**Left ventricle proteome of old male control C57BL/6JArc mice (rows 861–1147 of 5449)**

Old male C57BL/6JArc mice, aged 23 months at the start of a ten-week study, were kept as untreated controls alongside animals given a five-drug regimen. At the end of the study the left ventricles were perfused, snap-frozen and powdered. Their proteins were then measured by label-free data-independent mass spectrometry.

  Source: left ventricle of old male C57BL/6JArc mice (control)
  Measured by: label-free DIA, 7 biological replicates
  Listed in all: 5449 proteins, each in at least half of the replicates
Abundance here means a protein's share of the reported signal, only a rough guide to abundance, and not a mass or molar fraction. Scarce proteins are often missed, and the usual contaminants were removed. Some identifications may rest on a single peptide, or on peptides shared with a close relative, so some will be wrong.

Guanine nucleotide-binding protein G(I)/G(S)/G(T) subunit beta-1 (Gnb1): 100 ppm; Alanine aminotransferase 1 (Gpt): 100 ppm; Synaptic vesicle membrane protein VAT-1 homolog (Vat1): 100 ppm; Ras-related protein Rab-5A (Rab5a): 100 ppm; Mitochondrial import inner membrane translocase subunit Tim23 (Timm23): 100 ppm; Mitochondrial glutathione transporter SLC25A40 (Slc25a40): 100 ppm; Magnesium transporter NIPA1 (Nipa1): 100 ppm; T-complex protein 1 subunit delta (Cct4): 100 ppm; 14-3-3 protein beta/alpha (Ywhab): 100 ppm; Bis(5'-nucleosyl)-tetraphosphatase [asymmetrical] (Nudt2): 100 ppm; Oxaloacetate tautomerase FAHD1, mitochondrial (Fahd1): 100 ppm; Collagen alpha-1(XV) chain (Col15a1): 100 ppm; ATPase family AAA domain-containing protein 3A (Atad3a): 100 ppm; Scaffold protein ILK (Ilk): 100 ppm; Eukaryotic translation initiation factor 4H (Eif4h): 100 ppm; Ubiquitin carboxyl-terminal hydrolase 5 (Usp5): 100 ppm; Filamin-binding LIM protein 1 (Fblim1): 100 ppm; Peptidyl-prolyl cis-trans isomerase B (Ppib): 100 ppm; Ribose-phosphate pyrophosphokinase 1 (Prps1): 100 ppm.
Vitamin D-binding protein (Gc): 100 ppm; Coiled-coil and C2 domain-containing protein 1B (Cc2d1b): 100 ppm; Aspartate--tRNA ligase, cytoplasmic (Dars1): 100 ppm; Glutathione peroxidase 3 (Gpx3): 99 ppm; Annexin A3 (Anxa3): 99 ppm; Myosin-11 (Myh11): 99 ppm; CD81 antigen (Cd81): 99 ppm; Lamina-associated polypeptide 2, isoforms beta/delta/epsilon/gamma (Tmpo): 99 ppm; Prostaglandin E synthase 3 (Ptges3): 99 ppm; Large ribosomal subunit protein P2 (Rplp2): 98 ppm; Cytosolic non-specific dipeptidase (Cndp2): 98 ppm; Iron-sulfur clusters transporter ABCB7, mitochondrial (Abcb7): 98 ppm; T-complex protein 1 subunit epsilon (Cct5): 98 ppm; Proteasome subunit alpha type-3 (Psma3): 98 ppm; Small ubiquitin-related modifier 2 (Sumo2): 97 ppm; Myosin light chain kinase 3 (Mylk3): 97 ppm; Ribosyldihydronicotinamide dehydrogenase [quinone] (Nqo2): 97 ppm; Echinoderm microtubule-associated protein-like 2 (Eml2): 97 ppm; Large ribosomal subunit protein mL45 (Mrpl45): 97 ppm.
Large ribosomal subunit protein eL38 (Rpl38): 96 ppm; Heat shock 70 kDa protein 12B (Hspa12b): 96 ppm; Trimeric intracellular cation channel type A (Tmem38a): 96 ppm; Large ribosomal subunit protein uL22m (Mrpl22): 95 ppm; Protein kinase C and casein kinase substrate in neurons protein 2 (Pacsin2): 95 ppm; Holocytochrome c-type synthase (Hccs): 95 ppm; Prostaglandin E synthase 2 (Ptges2): 94 ppm; NADP-dependent malic enzyme (Me1): 94 ppm; ATP synthase F(0) complex subunit a (Mtatp6): 94 ppm; Importin subunit beta-1 (Kpnb1): 94 ppm; Desmoglein-2 (Dsg2): 93 ppm; Ras-related protein Rab-5B (Rab5b): 93 ppm; Ubiquitin-conjugating enzyme E2 K (Ube2k): 93 ppm; Obg-like ATPase 1 (Ola1): 93 ppm; Nexilin (Nexn): 93 ppm; Glutathione S-transferase Mu 5 (Gstm5): 93 ppm; Lysosome-associated membrane glycoprotein 1 (Lamp1): 93 ppm; Catenin beta-1 (Ctnnb1): 93 ppm; Heterogeneous nuclear ribonucleoprotein H (Hnrnph1): 92 ppm.
Ras suppressor protein 1 (Rsu1): 92 ppm; Apolipoprotein E (Apoe): 92 ppm; Ras-related protein Rab-2A (Rab2a): 92 ppm; Proteasome subunit beta type-7 (Psmb7): 92 ppm; Calpain-2 catalytic subunit (Capn2): 92 ppm; Myosin regulatory light chain 12B (Myl12b): 91 ppm; Alpha-methylacyl-CoA racemase (Amacr): 91 ppm; ATP-dependent 6-phosphofructokinase, liver type (Pfkl): 91 ppm; Myeloid-associated differentiation marker (Myadm): 91 ppm; Ribonuclease inhibitor (Rnh1): 90 ppm; Mitochondrial import receptor subunit TOM22 homolog (Tomm22): 90 ppm; FAST kinase domain-containing protein 4 (Tbrg4): 90 ppm; Lactotransferrin (Ltf): 90 ppm; Synaptopodin 2-like protein (Synpo2l): 90 ppm; BRI3-binding protein (Bri3bp): 90 ppm; Laminin subunit alpha-4 (Lama4): 89 ppm; Corrinoid adenosyltransferase MMAB (Mmab): 89 ppm; Large ribosomal subunit protein eL28 (Rpl28): 89 ppm; 6-phosphogluconate dehydrogenase, decarboxylating (Pgd): 89 ppm.
Serine hydroxymethyltransferase, mitochondrial (Shmt2): 89 ppm; Microtubule-associated protein tau (Mapt): 89 ppm; Ras-related protein Rab-1B (Rab1b): 89 ppm; 2-methoxy-6-polyprenyl-1,4-benzoquinol methylase, mitochondrial (Coq5): 88 ppm; Glycerol-3-phosphate dehydrogenase [NAD(+)], cytoplasmic (Gpd1): 88 ppm; Importin-5 (Ipo5): 88 ppm; Caveolin-3 (Cav3): 88 ppm; Large ribosomal subunit protein eL32 (Rpl32): 88 ppm; Fermitin family homolog 2 (Fermt2): 88 ppm; Cardiomyopathy-associated protein 5 (Cmya5): 88 ppm; Protein FAM136A (Fam136a): 88 ppm; Lysophosphatidic acid phosphatase type 6 (Acp6): 88 ppm; Tripeptidyl-peptidase 1 (Tpp1): 88 ppm; Thioredoxin domain-containing protein 17 (Txndc17): 88 ppm; Xanthine dehydrogenase/oxidase (Xdh): 88 ppm; Inositol monophosphatase 1 (Impa1): 87 ppm; Malonate--CoA ligase ACSF3, mitochondrial (Acsf3): 87 ppm; Tryptophan--tRNA ligase, cytoplasmic (Wars1): 87 ppm; Copper transport protein ATOX1 (Atox1): 87 ppm.
Carboxymethylenebutenolidase homolog (Cmbl): 87 ppm; 26S proteasome non-ATPase regulatory subunit 2 (Psmd2): 87 ppm; Actin-related protein 2/3 complex subunit 2 (Arpc2): 87 ppm; Ecto-ADP-ribosyltransferase 3 (Art3): 87 ppm; Fructose-bisphosphate aldolase B (Aldob): 87 ppm; Inter-alpha-trypsin inhibitor heavy chain H1 (Itih1): 87 ppm; eIF5-mimic protein 1 (Bzw2): 86 ppm; Laminin subunit alpha-5 (Lama5): 86 ppm; Vesicle-associated membrane protein 3 (Vamp3): 86 ppm; Cation-independent mannose-6-phosphate receptor (Igf2r): 86 ppm; AFG1-like ATPase (Afg1l): 86 ppm; Small ribosomal subunit protein uS19 (Rps15): 86 ppm; Peroxisomal coenzyme A diphosphatase NUDT7 (Nudt7): 86 ppm; PGC-1 and ERR-induced regulator in muscle protein 1 (Perm1): 85 ppm; UMP-CMP kinase (Cmpk1): 85 ppm; Actin-related protein 3 (Actr3): 85 ppm; Leukotriene A-4 hydrolase (Lta4h): 85 ppm; AP-1 complex subunit beta-1 (Ap1b1): 85 ppm; Calpain small subunit 1 (Capns1): 85 ppm.
Apolipoprotein A-II (Apoa2): 85 ppm; Decorin (Dcn): 84 ppm; Collagen alpha-6(VI) chain (Col6a6): 84 ppm; Cytoplasmic dynein 1 light intermediate chain 1 (Dync1li1): 84 ppm; Small ribosomal subunit protein eS27-like (Rps27l): 84 ppm; Mitochondrial import inner membrane translocase subunit Tim17-B (Timm17b): 84 ppm; Synaptogyrin-2 (Syngr2): 84 ppm; Vesicle-associated membrane protein-associated protein A (Vapa): 84 ppm; Eukaryotic initiation factor 4A-II (Eif4a2): 84 ppm; Lamin-B1 (Lmnb1): 84 ppm; Transcriptional activator protein Pur-alpha (Pura): 84 ppm; Thiosulfate sulfurtransferase (Tst): 84 ppm; Ornithine transcarbamylase, mitochondrial (Otc): 83 ppm; Large ribosomal subunit protein eL33 (Rpl35a): 83 ppm; ADP-ribosylation factor 5 (Arf5): 83 ppm; Peroxisomal acyl-coenzyme A oxidase 1 (Acox1): 83 ppm; Hydrocephalus-inducing protein (Hydin): 83 ppm; Synaptophysin-like protein 1 (Sypl1): 83 ppm; Catenin alpha-3 (Ctnna3): 83 ppm.
Xin actin-binding repeat-containing protein 1 (Xirp1): 83 ppm; Heterogeneous nuclear ribonucleoprotein M (Hnrnpm): 82 ppm; Ras-related protein R-Ras (Rras): 82 ppm; Slit homolog 2 protein (Slit2): 82 ppm; Large ribosomal subunit protein eL24 (Rpl24): 82 ppm; Plastin-3 (Pls3): 82 ppm; Proteasome subunit beta type-3 (Psmb3): 82 ppm; Cholinephosphotransferase 1 (Chpt1): 82 ppm; 26S proteasome non-ATPase regulatory subunit 13 (Psmd13): 82 ppm; Nidogen-2 (Nid2): 82 ppm; Hepatoma-derived growth factor (Hdgf): 82 ppm; Proteasome subunit beta type-4 (Psmb4): 82 ppm; Large ribosomal subunit protein eL15 (Rpl15): 82 ppm; 26S proteasome non-ATPase regulatory subunit 11 (Psmd11): 81 ppm; 26S proteasome regulatory subunit 7 (Psmc2): 81 ppm; Nicotinamide/nicotinic acid mononucleotide adenylyltransferase 3 (Nmnat3): 81 ppm; Large ribosomal subunit protein mL62 (Mrpl58): 81 ppm; Transmembrane protein 11, mitochondrial (Tmem11): 81 ppm; ATP synthase mitochondrial F1 complex assembly factor 1 (Atpaf1): 81 ppm.
Surfeit locus protein 4 (Surf4): 81 ppm; Nucleophosmin (Npm1): 81 ppm; Ubiquitin carboxyl-terminal hydrolase 14 (Usp14): 80 ppm; Large ribosomal subunit protein eL20 (Rpl18a): 80 ppm; Iron-sulfur cluster assembly factor IBA57, mitochondrial (Iba57): 80 ppm; 14-3-3 protein theta (Ywhaq): 80 ppm; Dystrobrevin alpha (Dtna): 80 ppm; Proteasome subunit beta type-2 (Psmb2): 80 ppm; ATP-dependent Clp protease proteolytic subunit, mitochondrial (Clpp): 80 ppm; 26S proteasome non-ATPase regulatory subunit 1 (Psmd1): 80 ppm; 26S proteasome non-ATPase regulatory subunit 9 (Psmd9): 79 ppm; S-methyl-5'-thioadenosine phosphorylase (Mtap): 79 ppm; S-phase kinase-associated protein 1 (Skp1): 79 ppm; NEDD8-conjugating enzyme Ubc12 (Ube2m): 79 ppm; Heterogeneous nuclear ribonucleoprotein Q (Syncrip): 79 ppm; Clathrin light chain B (Cltb): 79 ppm; Glutaredoxin-related protein 5, mitochondrial (Glrx5): 79 ppm; Aldo-keto reductase family 1 member A1 (Akr1a1): 79 ppm; 3-oxoacyl-[acyl-carrier-protein] synthase, mitochondrial (Oxsm): 79 ppm.
High mobility group protein HMG-I/HMG-Y (Hmga1): 79 ppm; Protein S100-A13 (S100a13): 79 ppm; LIM and senescent cell antigen-like-containing domain protein 1 (Lims1): 78 ppm; Chloride intracellular channel protein 1 (Clic1): 78 ppm; Mitochondrial glutamate carrier 1 (Slc25a22): 78 ppm; [Pyruvate dehydrogenase (acetyl-transferring)] kinase isozyme 3, mitochondrial (Pdk3): 78 ppm, seen in 6 of 7; 5-oxoprolinase (Oplah): 78 ppm; Cysteine desulfurase (Nfs1): 78 ppm; Poly(rC)-binding protein 2 (Pcbp2): 78 ppm; Popeye domain-containing protein 1 (Popdc1): 78 ppm; T-complex protein 1 subunit alpha (Tcp1): 78 ppm; cAMP-dependent protein kinase catalytic subunit alpha (Prkaca): 78 ppm; Mast cell protease 4 (Mcpt4): 77 ppm; U4/U6.U5 tri-snRNP-associated protein 1 (Sart1): 77 ppm; Ras-related protein Rab-21 (Rab21): 77 ppm; Mitochondrial carrier homolog 1 (Mtch1): 77 ppm; Large ribosomal subunit protein mL38 (Mrpl38): 77 ppm; [Pyruvate dehydrogenase (acetyl-transferring)] kinase isozyme 1, mitochondrial (Pdk1): 77 ppm; Acylphosphatase-1 (Acyp1): 77 ppm.
Ubiquitin carboxyl-terminal hydrolase isozyme L3 (Uchl3): 77 ppm; Ras-related protein Rab-18 (Rab18): 76 ppm; Bifunctional glutamate/proline--tRNA ligase (Eprs1): 76 ppm; Striated muscle-specific serine/threonine-protein kinase (Speg): 76 ppm; Beta-parvin (Parvb): 76 ppm; Eukaryotic translation initiation factor 4B (Eif4b): 76 ppm; Triadin (Trdn): 76 ppm; Alcohol dehydrogenase 1 (Adh1): 75 ppm; Calumenin (Calu): 75 ppm; Frataxin, mitochondrial (Fxn): 75 ppm; Alpha-aminoadipic semialdehyde dehydrogenase (Aldh7a1): 75 ppm; Pre-mRNA-processing-splicing factor 8 (Prpf8): 75 ppm; Coagulation factor XIII A chain (F13a1): 75 ppm; Costars family protein ABRACL (Abracl): 75 ppm; Profilin-2 (Pfn2): 75 ppm; Clusterin (Clu): 74 ppm; Chloride intracellular channel protein 4 (Clic4): 74 ppm; C-1-tetrahydrofolate synthase, cytoplasmic (Mthfd1): 74 ppm; Serine/threonine-protein phosphatase 2A 55 kDa regulatory subunit B alpha isoform (Ppp2r2a): 74 ppm.
cAMP-dependent protein kinase type II-alpha regulatory subunit (Prkar2a): 74 ppm; Glutathione S-transferase Mu 7 (Gstm7): 74 ppm; Iron-sulfur cluster assembly enzyme ISCU (Iscu): 74 ppm; Thioredoxin-related transmembrane protein 4 (Tmx4): 74 ppm; Glycine--tRNA ligase (Gars1): 74 ppm; Phosphomannomutase 2 (Pmm2): 73 ppm; Dynein light chain roadblock-type 1 (Dynlrb1): 73 ppm; Delta-aminolevulinic acid dehydratase (Alad): 73 ppm; Guanine nucleotide-binding protein G(s) subunit alpha isoforms short (Gnas): 73 ppm; Microtubule-associated protein 1 light chain 3 alpha (Map1lc3a): 73 ppm; Clustered mitochondria protein homolog (Cluh): 73 ppm; Hydroxyacylglutathione hydrolase, mitochondrial (Hagh): 73 ppm; Large ribosomal subunit protein mL37 (Mrpl37): 73 ppm; Serine/arginine-rich splicing factor 3 (Srsf3): 73 ppm; Protein phosphatase PTC7 homolog (Pptc7): 73 ppm; Prothrombin (F2): 72 ppm; Programmed cell death 6-interacting protein (Pdcd6ip): 72 ppm; Protein unc-45 homolog B (Unc45b): 72 ppm; Protein SCO1 homolog, mitochondrial (Sco1): 72 ppm.
Enoyl-[acyl-carrier-protein] reductase, mitochondrial (Mecr): 72 ppm; Coronin-6 (Coro6): 72 ppm; Acyl-CoA dehydrogenase family member 11 (Acad11): 72 ppm; Ubiquitin thioesterase OTUB1 (Otub1): 72 ppm; N-acyl-aromatic-L-amino acid amidohydrolase (carboxylate-forming) (Acy3): 71 ppm; Haptoglobin (Hp): 71 ppm; Proteasome subunit beta type-5 (Psmb5): 71 ppm; Mitochondrial amidoxime reducing component 2 (Mtarc2): 71 ppm; Synaptopodin-2 (Synpo2): 71 ppm; Ig gamma-3 chain C region (P03987): 71 ppm; Complement factor H (Cfh): 71 ppm; T-complex protein 1 subunit zeta (Cct6a): 70 ppm; 26S proteasome non-ATPase regulatory subunit 3 (Psmd3): 70 ppm; Mitochondrial import inner membrane translocase subunit Tim8 A (Timm8a1): 70 ppm; Vacuolar protein sorting-associated protein 16 homolog (Vps16): 70 ppm; Thioredoxin, mitochondrial (Txn2): 70 ppm; Proliferation-associated protein 2G4 (Pa2g4): 70 ppm; 5'-nucleotidase domain-containing protein 3 (Nt5dc3): 70 ppm; WD repeat, SAM and U-box domain-containing protein 1 (Wdsub1): 70 ppm.
Major vault protein (Mvp): 70 ppm; Prolyl 3-hydroxylase 2 (P3h2): 70 ppm, seen in 6 of 7; Biglycan (Bgn): 69 ppm; Activator of 90 kDa heat shock protein ATPase homolog 1 (Ahsa1): 69 ppm; Vitronectin (Vtn): 69 ppm; Oxysterol-binding protein 1 (Osbp): 69 ppm; Spliceosome RNA helicase Ddx39b (Ddx39b): 69 ppm; Voltage-gated monoatomic cation channel TMEM109 (Tmem109): 69 ppm; Transmembrane protein 182 (Tmem182): 69 ppm; RNA-binding protein with multiple splicing (Rbpms): 69 ppm; Dual specificity protein phosphatase 3 (Dusp3): 68 ppm; Mitogen-activated protein kinase kinase kinase 20 (Map3k20): 68 ppm; Large ribosomal subunit protein uL3-like (Rpl3l): 68 ppm; Lysocardiolipin acyltransferase 1 (Lclat1): 68 ppm; Deoxyuridine 5'-triphosphate nucleotidohydrolase (Dut): 68 ppm; Protein phosphatase 1 regulatory subunit 12B (Ppp1r12b): 68 ppm; UV excision repair protein RAD23 homolog B (Rad23b): 68 ppm; Serine/arginine-rich splicing factor 1 (Srsf1): 68 ppm; Tetratricopeptide repeat protein 38 (Ttc38): 68 ppm.
Cysteine and glycine-rich protein 1 (Csrp1): 68 ppm; Glycine cleavage system H protein, mitochondrial (Gcsh): 68 ppm; Microtubule-associated protein RP/EB family member 2 (Mapre2): 68 ppm; GTP-binding protein RAD (Rrad): 67 ppm; Caveolin-2 (Cav2): 67 ppm; Methylmalonic aciduria type A homolog, mitochondrial (Mmaa): 67 ppm; Mitochondrial import inner membrane translocase subunit Tim10 (Timm10): 67 ppm; Cytoplasmic aconitate hydratase (Aco1): 67 ppm; RUN and FYVE domain-containing protein 1 (Rufy1): 67 ppm; Dual specificity mitogen-activated protein kinase kinase 1 (Map2k1): 67 ppm; Flavin reductase (NADPH) (Blvrb): 67 ppm; Acetyl-CoA carboxylase 2 (Acacb): 67 ppm; Mitofusin-1 (Mfn1): 66 ppm; Adenylosuccinate lyase (Adsl): 66 ppm; Spectrin beta chain, erythrocytic (Sptb): 66 ppm; Cytosolic acyl coenzyme A thioester hydrolase (Acot7): 66 ppm; Cytosolic iron-sulfur assembly component 3 (Ciao3): 66 ppm; Carbonic anhydrase 4 (Ca4): 66 ppm; Actin-related protein 2/3 complex subunit 3 (Arpc3): 66 ppm.
RNA-binding protein FUS (Fus): 66 ppm; ATPase GET3 (Get3): 66 ppm.